== Vitis vinifera DUF3700 domain-containing protein (VIT_05s0020g02770) ==

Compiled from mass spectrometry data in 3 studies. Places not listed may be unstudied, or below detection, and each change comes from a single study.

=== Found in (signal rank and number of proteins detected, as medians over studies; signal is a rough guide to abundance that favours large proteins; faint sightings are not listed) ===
- leaf petiole (Vitis vinifera with Grapevine red blotch virus): no. 290 of 4000 (1 study)
- leaf petiole: no. 370 of 3900 (1 study)
- young leaf: no. 520 of 2400 (1 study)
- young leaf (Vitis vinifera with Grapevine red blotch virus): no. 550 of 2400 (1 study)
- berry skin: no. 370 of 1000 (1 study)
- leaf: no. 760 of 2900 (1 study)
- berry skin (Vitis vinifera with Vitis labrusca): no. 420 of 820 (1 study)
- leaf (Vitis vinifera with Grapevine red blotch virus): no. 820 of 3000 (1 study)
- berry skin (Vitis vinifera with Vitis berlandieri with Vitis riparia): no. 680 of 1000 (1 study)

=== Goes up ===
- veraison vs pre-veraison [berry mesocarp of Niagara Rosada grapevine]: 3.5-fold (n=3)
- post-veraison vs pre-veraison [berry mesocarp of Niagara Rosada grapevine]: 9.5-fold (n=3)
- post-veraison vs veraison [berry mesocarp of Niagara Rosada grapevine]: 2.6-fold (n=3)